Proteins in human donor liver bile collected during normothermic machine perfusion (in-gel digestion of crude bile) (1 to 191 of 2110)

Bile was collected from human donor livers, all from donation after circulatory death, while they were kept warm and perfused with oxygenated fluid on a machine before transplantation. Samples were taken at the point of viability assessment, 2.5 hours into normothermic perfusion, from livers that were then transplanted. Donors spanned younger and older ages. This list comes from untreated bile loaded briefly onto a gel and digested with trypsin inside the gel band, one of several preparation methods the study compared.

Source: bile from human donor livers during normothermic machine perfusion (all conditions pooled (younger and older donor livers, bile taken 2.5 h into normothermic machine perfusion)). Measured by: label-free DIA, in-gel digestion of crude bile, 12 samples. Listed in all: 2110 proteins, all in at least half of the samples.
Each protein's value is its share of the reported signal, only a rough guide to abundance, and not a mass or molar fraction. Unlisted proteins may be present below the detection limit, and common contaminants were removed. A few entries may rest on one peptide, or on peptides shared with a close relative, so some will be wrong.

gene_name	accession	name	abundance (%)	detected_in
ALB	P02768	Albumin	24	12/12
HBA1	P69905	Hemoglobin subunit alpha	11	12/12
HBB	P68871	Hemoglobin subunit beta	8.1	12/12
IGHG1	P01857	Immunoglobulin heavy constant gamma 1	2.1	12/12
IGKC	P01834	Immunoglobulin kappa constant	1.7	12/12
HBD	P02042	Hemoglobin subunit delta	1.4	12/12
SERPINA3	P01011	Alpha-1-antichymotrypsin	1.3	12/12
ACTB	P60709	Actin, cytoplasmic 1	1.2	12/12
GSTA1	P08263	Glutathione S-transferase A1	0.97	12/12
C3	P01024	Complement C3	0.95	12/12
CA2	P00918	Carbonic anhydrase 2	0.94	12/12
ARG1	P05089	Arginase-1	0.81	12/12
BLVRB	P30043	Flavin reductase (NADPH)	0.67	12/12
CAT	P04040	Catalase	0.62	12/12
FGA	P02671	Fibrinogen alpha chain	0.6	12/12
FGB	P02675	Fibrinogen beta chain	0.56	12/12
IGLL5	B9A064	Immunoglobulin lambda-like polypeptide 5	0.53	12/12
CRP	P02741	C-reactive protein	0.48	12/12
CA1	P00915	Carbonic anhydrase 1	0.48	12/12
HP	P00738	Haptoglobin	0.47	12/12
LDHA	P00338	L-lactate dehydrogenase A chain	0.47	12/12
IGLC2/IGLC3	P0DOY2	Immunoglobulin lambda constant 2	0.44	12/12
GSTA2	P09210	Glutathione S-transferase A2	0.43	12/12
ALDOB	P05062	Fructose-bisphosphate aldolase B	0.41	12/12
FABP1	P07148	Fatty acid-binding protein, liver	0.4	12/12
FGG	P02679	Fibrinogen gamma chain	0.4	12/12
PRDX2	P32119	Peroxiredoxin-2	0.37	12/12
IGM	P0DOX6	Immunoglobulin mu heavy chain	0.36	12/12
C4A	P0C0L4	Complement C4-A	0.35	12/12
HPX	P02790	Hemopexin	0.35	12/12
PRDX6	P30041	Peroxiredoxin-6	0.33	12/12
SERPING1	P05155	Plasma protease C1 inhibitor	0.33	12/12
ASS1	P00966	Argininosuccinate synthase	0.3	12/12
A2M	P01023	Alpha-2-macroglobulin	0.29	12/12
ANXA4	P09525	Annexin A4	0.28	12/12
IGA2	P0DOX2	Immunoglobulin alpha-2 heavy chain	0.28	12/12
CP	P00450	Ceruloplasmin	0.28	12/12
APOE	P02649	Apolipoprotein E	0.28	12/12
BHMT	Q93088	Betaine--homocysteine S-methyltransferase 1	0.28	12/12
VNN1	O95497	Pantetheinase	0.27	12/12
ADH4	P08319	All-trans-retinol dehydrogenase [NAD(+)] ADH4	0.27	12/12
TF	P02787	Serotransferrin	0.26	12/12
IGHV4-34	P06331	Immunoglobulin heavy variable 4-34	0.24	12/12
APOB	P04114	Apolipoprotein B-100	0.24	12/12
ANXA2	P07355	Annexin A2	0.23	12/12
APOA1	P02647	Apolipoprotein A-I	0.23	12/12
AFM	P43652	Afamin	0.23	12/12
CDHR2	Q9BYE9	Cadherin-related family member 2	0.22	12/12
PIGR	P01833	Polymeric immunoglobulin receptor	0.21	12/12
ADH1C	P00326	Alcohol dehydrogenase 1C	0.21	12/12
ALDH2	P05091	Aldehyde dehydrogenase, mitochondrial	0.2	12/12
IGK	P0DOX7	Immunoglobulin kappa light chain	0.19	12/12
RPS27A	P62979	Ubiquitin-ribosomal protein eS31 fusion protein	0.19	12/12
IGHG2	P01859	Immunoglobulin heavy constant gamma 2	0.19	12/12
PEBP1	P30086	Phosphatidylethanolamine-binding protein 1	0.18	12/12
CFH	P08603	Complement factor H	0.18	12/12
H4C1	P62805	Histone H4	0.17	12/12
ADH1B	P00325	All-trans-retinol dehydrogenase [NAD(+)] ADH1B	0.17	12/12
MTHFSD	Q2M296	Methenyltetrahydrofolate synthase domain-containing protein	0.17	7/12
RBP4	P02753	Retinol-binding protein 4	0.17	12/12
SELENBP1	Q13228	Methanethiol oxidase	0.17	12/12
IGKV2-30	P06310	Immunoglobulin kappa variable 2-30	0.16	12/12
H2AC4/H2AC25/H2AC6	P04908	Histone H2A type 1-B/E	0.16	12/12
C9	P02748	Complement component C9	0.16	12/12
GSTO1	P78417	Glutathione S-transferase omega-1	0.16	12/12
CFB	P00751	Complement factor B	0.16	12/12
PTGR1	Q14914	Prostaglandin reductase 1	0.16	12/12
ITIH4	Q14624	Inter-alpha-trypsin inhibitor heavy chain H4	0.15	12/12
GC	P02774	Vitamin D-binding protein	0.15	12/12
PRDX1	Q06830	Peroxiredoxin-1	0.15	12/12
GOT1	P17174	Aspartate aminotransferase, cytoplasmic	0.15	12/12
FBP2	O00757	Fructose-1,6-bisphosphatase isozyme 2	0.15	12/12
TPI1	P60174	Triosephosphate isomerase	0.14	12/12
RIDA	P52758	2-iminobutanoate/2-iminopropanoate deaminase	0.14	12/12
CTH	P32929	Cystathionine gamma-lyase	0.14	12/12
AKR1C1	Q04828	Aldo-keto reductase family 1 member C1	0.14	12/12
LRG1	P02750	Leucine-rich alpha-2-glycoprotein	0.14	12/12
H2BC12/H2BC12L/H2BC5/…	O60814	Histone H2B type 1-K	0.14	12/12
IAH1	Q2TAA2	Isoamyl acetate-hydrolyzing esterase 1 homolog	0.14	11/12
ANPEP	P15144	Aminopeptidase N	0.14	12/12
ALDH1A1	P00352	Aldehyde dehydrogenase 1A1	0.14	12/12
ORM1	P02763	Alpha-1-acid glycoprotein 1	0.13	12/12
VTN	P04004	Vitronectin	0.13	12/12
IGHM	P01871	Immunoglobulin heavy constant mu	0.12	12/12
ABCC2	Q92887	ATP-binding cassette sub-family C member 2	0.12	11/12
IDH1	O75874	Isocitrate dehydrogenase [NADP] cytoplasmic	0.12	12/12
FN1	P02751	Fibronectin	0.12	12/12
AOX1	Q06278	Aldehyde oxidase	0.12	12/12
HBG2	P69892	Hemoglobin subunit gamma-2	0.11	12/12
PNP	P00491	Purine nucleoside phosphorylase	0.11	12/12
HPD	P32754	4-hydroxyphenylpyruvate dioxygenase	0.11	12/12
CES1	P23141	Liver carboxylesterase 1	0.11	12/12
KRT19	P08727	Keratin, type I cytoskeletal 19	0.11	12/12
SERPINC1	P01008	Antithrombin-III	0.11	12/12
SERPINA1	P01009	Alpha-1-antitrypsin	0.11	12/12
UGP2	Q16851	UTP--glucose-1-phosphate uridylyltransferase	0.11	12/12
FGL1	Q08830	Fibrinogen-like protein 1	0.11	12/12
IGHA2	P01877	Immunoglobulin heavy constant alpha 2	0.1	11/12
APCS	P02743	Serum amyloid P-component	0.1	12/12
MSN	P26038	Moesin	0.098	12/12
IGKV3-20	P01619	Immunoglobulin kappa variable 3-20	0.096	12/12
RDX	P35241	Radixin	0.096	12/12
AKR1D1	P51857	Aldo-keto reductase family 1 member D1	0.096	12/12
A1BG	P04217	Alpha-1B-glycoprotein	0.096	12/12
PGM1	P36871	Phosphoglucomutase-1	0.094	12/12
ALAD	P13716	Delta-aminolevulinic acid dehydratase	0.094	12/12
NNMT	P40261	Nicotinamide N-methyltransferase	0.093	11/12
IGHA1	P01876	Immunoglobulin heavy constant alpha 1	0.09	12/12
IGKV3-15	P01624	Immunoglobulin kappa variable 3-15	0.09	12/12
EZR	P15311	Ezrin	0.089	12/12
SORD	Q00796	Sorbitol dehydrogenase	0.088	12/12
RAN	P62826	GTP-binding nuclear protein Ran	0.088	12/12
SERPIND1	P05546	Heparin cofactor 2	0.086	12/12
CLU	P10909	Clusterin	0.086	12/12
FAH	P16930	Fumarylacetoacetase	0.086	12/12
MUC5B	Q9HC84	Mucin-5B	0.085	12/12
AHSA1	O95433	Activator of 90 kDa heat shock protein ATPase homolog 1	0.085	12/12
DCXR	Q7Z4W1	L-xylulose reductase	0.085	12/12
F11R	Q9Y624	Junctional adhesion molecule A	0.084	12/12
ORM2	P19652	Alpha-1-acid glycoprotein 2	0.083	12/12
JCHAIN	P01591	Immunoglobulin J chain	0.083	12/12
KRT8	P05787	Keratin, type II cytoskeletal 8	0.082	12/12
MDH1	P40925	Malate dehydrogenase, cytoplasmic	0.081	12/12
STOM	P27105	Stomatin	0.081	12/12
ITIH2	P19823	Inter-alpha-trypsin inhibitor heavy chain H2	0.081	12/12
C4BPA	P04003	C4b-binding protein alpha chain	0.081	12/12
EEF1A1	P68104	Elongation factor 1-alpha 1	0.08	12/12
GGT1	P19440	Glutathione hydrolase 1 proenzyme	0.079	12/12
GAPDH	P04406	Glyceraldehyde-3-phosphate dehydrogenase	0.079	12/12
GNB2	P62879	Guanine nucleotide-binding protein G(I)/G(S)/G(T) subunit beta-2	0.079	12/12
HBE1	P02100	Hemoglobin subunit epsilon	0.079	12/12
H3C1/H3-3A/H3-4/…	P68431	Histone H3.1	0.078	12/12
SLC4A1	P02730	Band 3 anion transport protein	0.078	12/12
SULT1A1	P50225	Sulfotransferase 1A1	0.078	12/12
AHSG	P02765	Alpha-2-HS-glycoprotein	0.076	12/12
C5	P01031	Complement C5	0.072	12/12
ITIH1	P19827	Inter-alpha-trypsin inhibitor heavy chain H1	0.072	12/12
CFL2	Q9Y281	Cofilin-2	0.072	12/12
ABCB1	P08183	ATP-dependent translocase ABCB1	0.071	11/12
AGT	P01019	Angiotensinogen	0.07	12/12
CNDP2	Q96KP4	Cytosolic non-specific dipeptidase	0.07	12/12
SHMT1	P34896	Serine hydroxymethyltransferase, cytosolic	0.07	12/12
PLG	P00747	Plasminogen	0.069	12/12
IGHG4	P01861	Immunoglobulin heavy constant gamma 4	0.069	12/12
KRT18	P05783	Keratin, type I cytoskeletal 18	0.069	12/12
AHCY	P23526	Adenosylhomocysteinase	0.069	12/12
C1S	P09871	Complement C1s subcomponent	0.068	12/12
NME2	P22392	Nucleoside diphosphate kinase B	0.067	12/12
CD14	P08571	Monocyte differentiation antigen CD14	0.067	12/12
CTSD	P07339	Cathepsin D	0.067	12/12
C1R	P00736	Complement C1r subcomponent	0.067	12/12
HSP90AB1	P08238	Heat shock protein HSP 90-beta	0.067	12/12
GDI2	P50395	Rab GDP dissociation inhibitor beta	0.065	12/12
IGHG3	P01860	Immunoglobulin heavy constant gamma 3	0.065	12/12
COL1A1	P02452	Collagen alpha-1(I) chain	0.065	12/12
ABCB11	O95342	Bile salt export pump	0.063	11/12
PGD	P52209	6-phosphogluconate dehydrogenase, decarboxylating	0.062	12/12
CTPS1	P17812	CTP synthase 1	0.062	10/12
ABHD14B	Q96IU4	Putative protein-lysine deacylase ABHD14B	0.061	12/12
SULT2A1	Q06520	Sulfotransferase 2A1	0.061	12/12
GRHPR	Q9UBQ7	Glyoxylate reductase/hydroxypyruvate reductase	0.061	12/12
ALDOA	P04075	Fructose-bisphosphate aldolase A	0.061	12/12
APOH	P02749	Beta-2-glycoprotein 1	0.06	12/12
IGHV3-7	P01780	Immunoglobulin heavy variable 3-7	0.06	12/12
COL1A2	P08123	Collagen alpha-2(I) chain	0.06	12/12
LGALS4	P56470	Galectin-4	0.059	12/12
AZGP1	P25311	Zinc-alpha-2-glycoprotein	0.059	12/12
C4B	P0C0L5	Complement C4-B	0.059	12/12
CMBL	Q96DG6	Carboxymethylenebutenolidase homolog	0.059	12/12
FTCD	O95954	Formimidoyltransferase-cyclodeaminase	0.059	12/12
RAC1	P63000	Ras-related C3 botulinum toxin substrate 1	0.058	12/12
CBR1	P16152	Carbonyl reductase [NADPH] 1	0.058	12/12
AMBP	P02760	Protein AMBP	0.058	12/12
BNC2	Q6ZN30	Zinc finger protein basonuclin-2	0.058	8/12
SERPINF2	P08697	Alpha-2-antiplasmin	0.056	12/12
AKR1A1	P14550	Aldo-keto reductase family 1 member A1	0.056	12/12
KNG1	P01042	Kininogen-1	0.056	12/12
SERPINF1	P36955	Pigment epithelium-derived factor	0.056	12/12
IGKV3D-11/IGKV3-11	A0A0A0MRZ8	Immunoglobulin kappa variable 3D-11	0.055	11/12
MME	P08473	Neprilysin	0.054	11/12
PSAT1	Q9Y617	Phosphoserine aminotransferase	0.054	12/12
DPP4	P27487	Dipeptidyl peptidase 4	0.053	12/12
AGXT	P21549	Alanine--glyoxylate aminotransferase	0.053	12/12
ADH1A	P07327	Alcohol dehydrogenase 1A	0.052	10/12
GAPDHS	O14556	Glyceraldehyde-3-phosphate dehydrogenase, testis-specific	0.052	12/12
ASL	P04424	Argininosuccinate lyase	0.051	12/12
HSP90AA1	P07900	Heat shock protein HSP 90-alpha	0.051	12/12
SPTB	P11277	Spectrin beta chain, erythrocytic	0.05	12/12
PGK1	P00558	Phosphoglycerate kinase 1	0.05	12/12
PFN1	P07737	Profilin-1	0.05	12/12
YWHAG	P61981	14-3-3 protein gamma	0.05	12/12

Albumin, immunoglobulins, complement and haemoglobin chains lead the list, so much of the bile protein is plasma- or blood-derived, which is expected in bile from livers on a perfusion circuit. Hepatocyte enzymes such as glutathione S-transferase A1, arginase-1, argininosuccinate synthase, betaine–homocysteine methyltransferase and liver fatty acid-binding protein also rank high. Biliary and epithelial proteins such as annexin A4, cadherin-related family member 2 and the polymeric immunoglobulin receptor, which carries IgA into bile, are present as well. Values are each protein's share of the total measured intensity, not absolute amounts.